# Proteome of stationary-phase Pseudomonas aeruginosa PA14 in RPMI 1640 with 10% LB (1 to 378 of 2270)

Pseudomonas aeruginosa strain UCBPP-PA14 was cultured in RPMI 1640 with 10% Luria broth, a medium chosen to resemble the nutrient-poor host environment. Once the culture reached stationary phase, water was added as a mock treatment. The cell pellet was collected 20 minutes later and lysed for proteomics.

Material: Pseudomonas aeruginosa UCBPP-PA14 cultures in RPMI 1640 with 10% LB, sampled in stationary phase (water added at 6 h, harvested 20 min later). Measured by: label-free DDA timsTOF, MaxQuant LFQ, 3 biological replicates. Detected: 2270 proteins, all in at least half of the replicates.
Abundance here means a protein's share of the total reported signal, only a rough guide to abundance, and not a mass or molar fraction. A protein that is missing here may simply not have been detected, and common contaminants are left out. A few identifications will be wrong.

1. fliC (Flagellin)	2.3%
2. ybeJ (Putative binding protein component of ABC transporter)	1.2%
3. azu (Azurin)	1.1%
4. gltB (Putative binding protein component of ABC sugar transporter)	1%
5. aotJ (Arginine/ornithine binding protein AotJ)	1%
6. hupB (DNA-binding protein HU)	0.96%
7. braC (Branched-chain amino acid transport protein BraC)	0.94%
8. pilA (Pilin)	0.93%
9. PA14_05510 (UPF0312 protein PA14_05510)	0.89%
10. PA14_29320 (Putative NADH dehydrogenase, FAD-containing subunit)	0.88%
11. PA14_04100 (DUF4399 domain-containing protein)	0.83%
12. cspB (Putative major cold shock protein)	0.83%
13. PA14_21175 (Putative ABC-type phosphate/phosphonate transport system, periplasmic component)	0.83%
14. sodM (Superoxide dismutase)	0.72%
15. etfB (Electron transfer flavoprotein beta-subunit)	0.72%
16. pvdO (PvdO)	0.72%
17. phzB1 (Probable phenazine biosynthesis protein)	0.71%
18. spuD (Putrescine-binding periplasmic protein SpuD)	0.69%
19. PA14_62690 (Osmotically-inducible protein Y)	0.65%
20. tpx (Thiol peroxidase)	0.63%
21. dppA1 (Di/tripeptide-binding protein 1)	0.58%
22. etfA (Electron transfer flavoprotein alpha-subunit)	0.58%
23. PA14_17600 (Putative secreted protein)	0.55%
24. cpbD (Chitin-binding protein CbpD)	0.55%
25. PA14_04300 (DUF1508 domain-containing protein)	0.53%
26. tuf1 (Elongation factor Tu)	0.51%
27. PA14_49410 (Probable cold-shock protein)	0.5%
28. ppiB (Peptidyl-prolyl cis-trans isomerase)	0.5%
29. dppA3 (Di/tripeptide-binding protein 3)	0.49%
30. PA14_62680 (CsbD-like domain-containing protein)	0.48%
31. fabH (Beta-ketoacyl-[acyl-carrier-protein] synthase III)	0.48%
32. fbpA (Putative iron ABC transporter, periplasmic iron-binding protein)	0.47%
33. PA14_70480 (Putative endoribonuclease L-PSP)	0.46%
34. chiC (Chitinase)	0.45%
35. aruC (Acetylornithine aminotransferase)	0.44%
36. PA14_72640 (Putative ABC transporter, periplasmic binding protein)	0.44%
37. PA14_68070 (Putative ABC transporter, periplasmic amino acid-binding protein)	0.43%
38. frr (Ribosome-recycling factor)	0.43%
39. ppiA (Peptidyl-prolyl cis-trans isomerase)	0.43%
40. gcvT2 (Glycine cleavage system T protein)	0.43%
41. fumC1 (Fumarate hydratase class II)	0.42%
42. efp (Elongation factor P)	0.42%
43. PA14_53000 (Putative pterin-4-alpha-carbinolamine dehydratase)	0.41%
44. PA14_13140 (DUF1329 domain-containing protein)	0.41%
45. icd (Isocitrate dehydrogenase [NADP])	0.4%
46. sucC (Succinate--CoA ligase [ADP-forming] subunit beta)	0.4%
47. lasB (Elastase)	0.39%
48. fusA1 (Elongation factor G)	0.39%
49. groEL (Chaperonin GroEL)	0.39%
50. trxA (Thioredoxin)	0.38%
51. phzS (Flavin-containing monooxygenase)	0.38%
52. PA14_14390 (Putative ABC-type transport protein, periplasmic c)	0.37%
53. ampC (Beta-lactamase)	0.37%
54. PA14_47550 (Glutathione peroxidase)	0.36%
55. PA14_21010 (Putative FAD-dependent monooxygenase)	0.36%
56. scoA (3-oxoadipate CoA-transferase)	0.36%
57. groES (Co-chaperonin GroES)	0.35%
58. PA14_44080 (START domain-containing protein)	0.34%
59. ansB (Glutaminase-asparaginase)	0.33%
60. phuT (Putative periplasmic binding protein)	0.33%
61. sucD (Succinate--CoA ligase)	0.32%
62. capB (Cold acclimation protein B)	0.32%
63. PA14_51830 (Probable dna-binding stress protein)	0.32%
64. bcp (Thioredoxin peroxidase)	0.32%
65. ttg2D (Putative toluene tolerance protein)	0.32%
66. PA14_07870 (Putative binding protein component of ABC transporter)	0.31%
67. pqsB (PqsB)	0.3%
68. pqsC (PqsC)	0.3%
69. PA14_47920 (Putative binding protein component of ABC transporter)	0.3%
70. PA14_26700 (Putative acyl-CoA dehydrogenase)	0.29%
71. dsbA (Thiol:disulfide interchange protein DsbA)	0.29%
72. phzD2 (Phenazine biosynthesis protein PhzD)	0.29%
73. phzB2 (Phenazine biosynthesis protein PhzB 2)	0.28%
74. eno (Enolase)	0.28%
75. eco (Ecotin)	0.27%
76. pgk (Phosphoglycerate kinase)	0.27%
77. rpmF (Large ribosomal subunit protein bL32)	0.27%
78. PA14_59840 (Uncharacterized protein)	0.27%
79. rpsP (Small ribosomal subunit protein bS16)	0.26%
80. fabD (Malonyl CoA-acyl carrier protein transacylase)	0.25%
81. dnaK (Chaperone protein DnaK)	0.25%
82. rplK (Large ribosomal subunit protein uL11)	0.25%
83. pilH (Type IV pilus response regulator PilH)	0.25%
84. adk (Adenylate kinase)	0.25%
85. fur (Ferric uptake regulation protein)	0.25%
86. ggt (Gamma-glutamyltranspeptidase)	0.25%
87. PA14_73120 (Putative periplasmic transport protein)	0.25%
88. phzF1 (Probable phenazine biosynthesis protein)	0.24%
89. osmC (Osmotically inducible protein OsmC)	0.24%
90. mmsA (Methylmalonate-semialdehyde dehydrogenase)	0.24%
91. edaA (2-dehydro-3-deoxy-phosphogluconate aldolase)	0.23%
92. ndk (Nucleoside diphosphate kinase)	0.23%
93. gapA (Glyceraldehyde-3-phosphate dehydrogenase)	0.23%
94. cysP (Sulfate-binding protein of ABC transporter)	0.23%
95. atpA (ATP synthase subunit alpha)	0.22%
96. lpdV (Dihydrolipoyl dehydrogenase)	0.22%
97. hupA (Putative DNA-binding protein HU family)	0.22%
98. PA14_54640 (Probable enoyl-CoA hydratase/isomerase)	0.22%
99. PA14_57130 (Nucleotide-binding protein PA14_57130)	0.22%
100. maeB (Malic enzyme)	0.22%
101. rpsN (Small ribosomal subunit protein uS14)	0.21%
102. rplX (Large ribosomal subunit protein uL24)	0.21%
103. PA14_15120 (Putative membrane or periplasmic protein)	0.21%
104. fpr (Ferredoxin--NADP reductase)	0.2%
105. ppiC2 (Peptidylprolyl isomerase)	0.2%
106. trxB1 (Thioredoxin reductase)	0.2%
107. arcA (Arginine deiminase)	0.2%
108. oprF (Major porin and structural outer membrane porin OprF)	0.2%
109. gcdH (Glutaryl-CoA dehydrogenase)	0.2%
110. PA14_05230 (Probable cystathionine gamma-lyase)	0.2%
111. msrA (Peptide methionine sulfoxide reductase MsrA)	0.19%
112. gnyD (Citronelloyl-CoA dehydrogenase, GnyD)	0.19%
113. PA14_11910 (MaoC-like domain-containing protein)	0.19%
114. phhC (Aminotransferase)	0.19%
115. gap2 (Glyceraldehyde-3-phosphate dehydrogenase-like protein)	0.19%
116. lpdG (Dihydrolipoyl dehydrogenase)	0.19%
117. glcB (Malate synthase G)	0.19%
118. tsf (Elongation factor Ts)	0.19%
119. PA14_24980 (MOSC domain-containing protein)	0.19%
120. oprD (Basic amino acid, basic peptide and imipenem outer membrane porin OprD)	0.19%
121. rplY (Large ribosomal subunit protein bL25)	0.19%
122. gltA (Citrate synthase)	0.18%
123. ahcY (Adenosylhomocysteinase)	0.18%
124. rplF (Large ribosomal subunit protein uL6)	0.18%
125. PA14_17670 (Putative DNA-binding response regulator, LuxR family)	0.18%
126. infC (Translation initiation factor IF-3)	0.18%
127. nusG (Transcription termination/antitermination protein NusG)	0.18%
128. atoB (Acetyl-CoA acetyltransferase)	0.18%
129. greA (Transcription elongation factor GreA)	0.18%
130. ilvC (Ketol-acid reductoisomerase (NADP(+)))	0.18%
131. glnA (Glutamine synthetase)	0.17%
132. PA14_64900 (Putative binding protein component of ABC transporter)	0.17%
133. dnaN (Beta sliding clamp)	0.17%
134. rplI (Large ribosomal subunit protein bL9)	0.17%
135. infA (Translation initiation factor IF-1)	0.17%
136. PA14_43840 (Putative dienelactone hydrolase family protein)	0.17%
137. gabT (4-aminobutyrate aminotransferase)	0.17%
138. metK (S-adenosylmethionine synthase)	0.17%
139. fahA (Fumarylacetoacetase)	0.16%
140. spuE (Polyamine transport protein)	0.16%
141. tyrB (Aminotransferase)	0.16%
142. astB (N-succinylarginine dihydrolase)	0.16%
143. adhC (S-(hydroxymethyl)glutathione dehydrogenase)	0.16%
144. pqsA (Probable coenzyme A ligase)	0.16%
145. rpsJ (Small ribosomal subunit protein uS10)	0.16%
146. mvaT (Transcriptional regulator MvaT, P16 subunit)	0.16%
147. argJ (Arginine biosynthesis bifunctional protein ArgJ)	0.16%
148. yqjC (Putative exported protein)	0.16%
149. atpD (ATP synthase subunit beta)	0.16%
150. fliY (Putative binding protein component of ABC transporter)	0.16%
151. dapA (4-hydroxy-tetrahydrodipicolinate synthase)	0.15%
152. guaB (Inosine-5-monophosphate dehydrogenase)	0.15%
153. tpiA (Triosephosphate isomerase)	0.15%
154. pstS (Phosphate-binding protein PstS)	0.15%
155. pfpI (Protease PfpI)	0.15%
156. gabD (Succinate-semialdehyde dehydrogenase, NADP-dependent activity)	0.15%
157. accB (Biotin carboxyl carrier protein of acetyl-CoA carboxylase)	0.15%
158. arcB (Ornithine carbamoyltransferase)	0.15%
159. secB (Protein-export protein SecB)	0.15%
160. PA14_11810 (Putative aldehyde dehydrogenase)	0.15%
161. rplB (Large ribosomal subunit protein uL2)	0.15%
162. rpmG (50S ribosomal protein L33)	0.15%
163. scoB (3-oxoadipate CoA-transferase)	0.15%
164. tig (Trigger factor)	0.15%
165. ilvE (Branched-chain-amino-acid aminotransferase)	0.14%
166. pvdQ (Penicillin acylase-related protein)	0.14%
167. PA14_01490 (Putative hemolysin)	0.14%
168. dksA (RNA polymerase-binding transcription factor DksA)	0.14%
169. PA14_05060 (DUF4426 domain-containing protein)	0.14%
170. tal (Transaldolase)	0.14%
171. edd (Phosphogluconate dehydratase)	0.14%
172. PA14_31530 (Putative acyl-CoA thiolase)	0.14%
173. PA14_16630 (Putative outer membrane protein, OmpA)	0.14%
174. PA14_51860 (HIT domain-containing protein)	0.14%
175. PA14_21960 (Putative ABC transporter, periplasmic substrate-binding protein)	0.14%
176. PA14_68260 (Probable c4-dicarboxylate-binding protein)	0.14%
177. lolA (Outer-membrane lipoprotein carrier protein)	0.13%
178. rplS (Large ribosomal subunit protein bL19)	0.13%
179. pchD (Pyochelin synthase PchD)	0.13%
180. phzG1 (Probable pyrodoxamine 5-phosphate oxidase)	0.13%
181. PA14_52060 (Dehydrogenase)	0.13%
182. spuC (Putrescine aminotransferase)	0.13%
183. PA14_20770 (STAS-domain containing protein PA14_20770)	0.13%
184. aroA (3-phosphoshikimate 1-carboxyvinyltransferase)	0.13%
185. hemL (Glutamate-1-semialdehyde 2,1-aminomutase)	0.13%
186. fptA (Fe(III)-pyochelin outer membrane receptor)	0.13%
187. elbB (Glyoxalase)	0.13%
188. PA14_31510 (Putative short-chain dehydrogenase)	0.13%
189. maiA (Maleylacetoacetate isomerase)	0.13%
190. gcvH1 (Glycine cleavage system H protein)	0.13%
191. fabA (3-hydroxydecanoyl-[acyl-carrier-protein] dehydratase)	0.13%
192. ppsA (Phosphoenolpyruvate synthase)	0.13%
193. rpsK (Small ribosomal subunit protein uS11)	0.13%
194. rmlC (dTDP-4-dehydrorhamnose 3,5-epimerase)	0.13%
195. btuE (Glutathione peroxidase)	0.12%
196. ppnP (Pyrimidine/purine nucleoside phosphorylase)	0.12%
197. rmlB (dTDP-glucose 4,6-dehydratase)	0.12%
198. rpmB (Large ribosomal subunit protein bL28)	0.12%
199. PA14_53200 (DUF2059 domain-containing protein)	0.12%
200. algC (Phosphomannomutase/phosphoglucomutase)	0.12%
201. sodB (Superoxide dismutase)	0.12%
202. aruD (N-succinylglutamate 5-semialdehyde dehydrogenase)	0.12%
203. rnk (Nucleoside diphosphate kinase regulator)	0.12%
204. PA14_49330 (Dienelactone hydrolase domain-containing protein)	0.12%
205. pvdN (PvdN)	0.12%
206. asd (Aspartate-semialdehyde dehydrogenase)	0.12%
207. PA14_40860 (Putative sterol carrier protein)	0.12%
208. PA14_47120 (Carboxypeptidase regulatory-like domain-containing protein)	0.12%
209. rplU (Large ribosomal subunit protein bL21)	0.12%
210. rpsH (Small ribosomal subunit protein uS8)	0.12%
211. zwf (Glucose-6-phosphate 1-dehydrogenase)	0.12%
212. rplO (Large ribosomal subunit protein uL15)	0.12%
213. minD (Cell division inhibitor MinD)	0.12%
214. np20 (Transcriptional regulator np20)	0.12%
215. dppA4 (Di/tripeptide-binding protein 4)	0.12%
216. rpsE (Small ribosomal subunit protein uS5)	0.12%
217. tktA (Transketolase)	0.11%
218. guaA (GMP synthase [glutamine-hydrolyzing])	0.11%
219. PA14_61600 (Renalase)	0.11%
220. rplW (Large ribosomal subunit protein uL23)	0.11%
221. pepA (Probable cytosol aminopeptidase)	0.11%
222. cas6f (CRISPR-associated endonuclease Cas6/Csy4)	0.11%
223. PA14_03090 (Putative CBS domain)	0.11%
224. gdhB (Glutamate dehydrogenase)	0.11%
225. mxaA (Putative non-ribosomal peptide synthetase)	0.11%
226. estA (Esterase EstA)	0.11%
227. PA14_68000 (Probable Fe(2+)-trafficking protein)	0.11%
228. glyA2 (Serine hydroxymethyltransferase)	0.11%
229. PA14_13010 (Methionine ABC transporter substrate-binding protein)	0.11%
230. ycgM (Putative fumarylacetoacetate hydrolase family protein)	0.11%
231. dcd (dCTP deaminase)	0.11%
232. orfH (UDP-N-acetyl-D-mannosaminuronate dehydrogenase)	0.11%
233. PA14_33610 (Probable non-ribosomal peptide synthetase)	0.11%
234. rplA (Large ribosomal subunit protein uL1)	0.11%
235. acpP (Acyl carrier protein)	0.11%
236. rplR (Large ribosomal subunit protein uL18)	0.11%
237. hutU (Urocanate hydratase)	0.11%
238. PA14_49920 (Uncharacterized protein)	0.11%
239. carB (Carbamoyl-phosphate synthase large chain)	0.1%
240. PA14_27000 (Putative methyl-accepting chemotaxis protein)	0.1%
241. PA14_20690 (DUF2064 domain-containing protein)	0.1%
242. rpsG (Small ribosomal subunit protein uS7)	0.099%
243. gcvH2 (Glycine cleavage system H protein)	0.099%
244. PA14_30800 (Putative nitroreductase)	0.098%
245. ispB (Octylprenyl diphosphate synthase)	0.097%
246. PA14_16260 (Putative oxidoreductase, FAD/FMN-binding)	0.097%
247. fabV (Enoyl-[acyl-carrier-protein] reductase [NADH])	0.097%
248. PA14_72360 (Inhibitor of vertebrate lysozyme)	0.097%
249. PA14_71030 (Putative glycine betaine/L-proline ABC transporter, periplasmic component)	0.096%
250. mucD (Periplasmic serine endoprotease DegP-like)	0.096%
251. nuh (Nonspecific ribonucleoside hydrolase)	0.096%
252. pckA (Phosphoenolpyruvate carboxykinase (ATP))	0.095%
253. PA14_23720 (Putative translation initiation inhibitor)	0.095%
254. rplM (Large ribosomal subunit protein uL13)	0.095%
255. ahpC (Alkyl hydroperoxide reductase C)	0.095%
256. idh (Isocitrate dehydrogenase)	0.094%
257. aldH (Putative aldehyde dehydrogenase)	0.094%
258. serC (Phosphoserine aminotransferase)	0.093%
259. prpD (2-methylcitrate dehydratase)	0.092%
260. prs (Ribose-phosphate pyrophosphokinase)	0.09%
261. rpsM (Small ribosomal subunit protein uS13)	0.09%
262. hmgA (Homogentisate 1,2-dioxygenase)	0.09%
263. fabB (3-oxoacyl-[acyl-carrier-protein] synthase 1)	0.09%
264. hisA (1-(5-phosphoribosyl)-5-[(5-phosphoribosylamino)methylideneamino] imidazole-4-carboxamide isomerase)	0.089%
265. cysK (Cysteine synthase)	0.089%
266. PA14_08420 (Putative HIT family protein)	0.089%
267. PA14_54660 (Probable enoyl-CoA hydratase/isomerase)	0.089%
268. PA14_10040 (Amidase family protein)	0.088%
269. rpsD (Small ribosomal subunit protein uS4)	0.088%
270. pyoS3I (Immunity protein S3I structureal protein)	0.088%
271. fnr-2 (Ferredoxin--NADP reductase)	0.088%
272. purA (Adenylosuccinate synthetase)	0.088%
273. PA14_06600 (Putative acyl-CoA dehydrogenase)	0.088%
274. qor (Quinone oxidoreductase)	0.087%
275. rplE (Large ribosomal subunit protein uL5)	0.087%
276. fadA (3-ketoacyl-CoA thiolase)	0.087%
277. PA14_59845 (DUF2845 domain-containing protein)	0.087%
278. PA14_57950 (Putative ribosomal subunit interface protein)	0.087%
279. ydjA (Putative NAD(P)H nitroreductase)	0.086%
280. PA14_50740 (Glycine zipper 2TM domain-containing protein)	0.086%
281. pnp (Polyribonucleotide nucleotidyltransferase)	0.085%
282. ycfJ (Putative outer membrane protein)	0.084%
283. fadB (Fatty acid oxidation complex subunit alpha)	0.084%
284. sseA (3-mercaptopyruvate sulfurtransferase)	0.083%
285. rpsL (Small ribosomal subunit protein uS12)	0.083%
286. glnK (Nitrogen regulatory protein PII)	0.083%
287. PA14_57540 (Putative cytochrome c1)	0.082%
288. hemB (Delta-aminolevulinic acid dehydratase)	0.082%
289. PA14_50500 (Acetyl-CoA carboxylase alpha subunit)	0.081%
290. rplV (Large ribosomal subunit protein uL22)	0.081%
291. PA14_48000 (Putative dihydrodipicolinate synthetase)	0.081%
292. fabG (3-oxoacyl-[acyl-carrier-protein] reductase)	0.081%
293. oprL (Peptidoglycan-associated protein)	0.08%
294. purT (Formate-dependent phosphoribosylglycinamide formyltransferase)	0.08%
295. hepA (RNA polymerase-associated protein RapA)	0.08%
296. PA14_70170 ((S)-ureidoglycine aminohydrolase cupin domain-containing protein)	0.08%
297. PA14_57050 (Putative short chain dehydrogenase)	0.079%
298. fabH-2 (Putative 3-oxoacyl-(Acyl-carrier-protein) synthase III)	0.079%
299. PA14_58330 (DUF541 domain-containing protein)	0.079%
300. metF (Methylenetetrahydrofolate reductase)	0.079%
301. PA14_34820 (Putative regulatory protein)	0.079%
302. PA14_56990 (Chromosome partitioning protein ParB)	0.079%
303. PA14_21220 (UspA domain-containing protein)	0.078%
304. gcvP2 (Glycine dehydrogenase (decarboxylating))	0.077%
305. hitA (Ferric iron-binding periplasmic protein HitA)	0.077%
306. PA14_06010 (DUF2780 domain-containing protein)	0.077%
307. ycaC (Putative hydrolase)	0.077%
308. PA14_56660 (Probable xenobiotic reductase B)	0.076%
309. pilG (Type IV pili response regulator PilG)	0.076%
310. prpC (Citrate synthase)	0.076%
311. rplN (Large ribosomal subunit protein uL14)	0.076%
312. PA14_06130 (Virginiamycin B lyase)	0.076%
313. rpsS (Small ribosomal subunit protein uS19)	0.075%
314. rplC (Large ribosomal subunit protein uL3)	0.075%
315. phaJ1 ((R)-specific enoyl-CoA hydratase)	0.075%
316. PA14_05220 (Cystathionine beta-synthase)	0.075%
317. dsbC (Thiol:disulfide interchange protein)	0.075%
318. iscU (Iron-sulfur cluster assembly scaffold protein IscU)	0.074%
319. csy3 (CRISPR-associated protein Csy3)	0.074%
320. serA (2-oxoglutarate reductase)	0.074%
321. opbA (Porin)	0.073%
322. map (Methionine aminopeptidase)	0.072%
323. dppA2 (Di/tripeptide-binding protein 2)	0.072%
324. rpsA (30S ribosomal protein S1)	0.071%
325. icmP (Insulin-cleaving metalloproteinase outer membrane)	0.071%
326. fumC2 (Fumarate hydratase class II)	0.071%
327. rpoA (DNA-directed RNA polymerase subunit alpha)	0.07%
328. PA14_12900 (Histone-like protein HU form N)	0.07%
329. PA14_16830 (DUF4197 domain-containing protein)	0.07%
330. prkA (Uncharacterized protein)	0.07%
331. surA (Chaperone SurA)	0.07%
332. PA14_38220 (Putative siderophore-interacting protein)	0.068%
333. PA14_25220 (Peptidoglycan-binding protein CsiV)	0.067%
334. icsA (Iron-binding protein IscA)	0.067%
335. rpoC (DNA-directed RNA polymerase subunit beta')	0.067%
336. pgl (6-phosphogluconolactonase)	0.067%
337. rpmE (Large ribosomal subunit protein bL31)	0.067%
338. PA14_00670 (DUF1993 domain-containing protein)	0.067%
339. cspD (Cold shock-like protein CspD)	0.067%
340. sthA (Soluble pyridine nucleotide transhydrogenase)	0.066%
341. PA14_24990 (Lysozyme inhibitor LprI-like N-terminal domain-containing protein)	0.066%
342. clpP (ATP-dependent Clp protease proteolytic subunit)	0.066%
343. PA14_29800 (Putative chemotaxis transducer)	0.066%
344. PA14_06040 (Zn_protease domain-containing protein)	0.066%
345. gcvT1 (Aminomethyltransferase)	0.065%
346. PA14_05820 (Putative acyl-CoA transferase)	0.065%
347. rmlA (Glucose-1-phosphate thymidylyltransferase)	0.064%
348. yadF (Carbonic anhydrase)	0.064%
349. carA (Carbamoyl-phosphate synthase small chain)	0.064%
350. PA14_64840 (Putative oxidoreductase)	0.063%
351. pdxH (Pyridoxine/pyridoxamine 5'-phosphate oxidase)	0.063%
352. acdA (Putative acyl-CoA dehydrogenase)	0.063%
353. PA14_68360 (Putative beta-ketoacyl synthase)	0.062%
354. PA14_16790 (Putative transcriptional regulator, tetR family)	0.062%
355. rpmA (Large ribosomal subunit protein bL27)	0.061%
356. aroB (3-dehydroquinate synthase)	0.061%
357. gatA (Glutamyl-tRNA(Gln) amidotransferase subunit A)	0.061%
358. pchB (Chorismate mutase)	0.061%
359. pqsD (3-oxoacyl-[acyl-carrier-protein] synthase III)	0.06%
360. pepN (Aminopeptidase N)	0.06%
361. PA14_42820 (Putative hydrolase, isochorismatase family)	0.06%
362. PA14_26350 (Putative metallo-beta-lactamase family protein)	0.06%
363. cysB (Transcriptional regulator CysB)	0.059%
364. PA14_33530 (Putative ABC transporter, periplasmic substrate-binding protein)	0.059%
365. trpA (Tryptophan synthase alpha chain)	0.059%
366. phaF (Polyhydroxyalkanoate synthesis protein PhaF)	0.058%
367. pvdF (Pyoverdine synthetase F)	0.058%
368. PA14_70360 (DUF4124 domain-containing protein)	0.058%
369. def (Peptide deformylase)	0.057%
370. PA14_13110 (Probable medium-chain acyl-CoA ligase)	0.057%
371. PA14_29590 (Putative transcriptional regulator)	0.057%
372. cheY (Putative two-component response regulator)	0.057%
373. phzM (Probable phenazine-specific methyltransferase)	0.057%
374. PA14_33830 (Transcriptional repressor)	0.057%
375. sixA (Putative phosphohistidine phosphatase SixA)	0.056%
376. mtnC (Enolase-phosphatase E1)	0.056%
377. thrS (Threonine--tRNA ligase)	0.056%
378. fabF1 (3-oxoacyl-[acyl-carrier-protein] synthase 2)	0.056%

Flagellin is the most intense protein, and many periplasmic substrate-binding proteins of ABC transporters rank highly (ybeJ, gltB, aotJ, braC, spuD, dppA1). Products typical of quorum-sensing-active, high-density cultures also appear near the top, including phenazine enzymes (phzB1, phzS), elastase, the chitinase ChiC and the chitin-binding protein CbpD, along with the pyoverdine protein PvdO, a marker of iron limitation. Several of these are secreted proteins, so their presence here reflects the fraction that stayed associated with the cell pellet.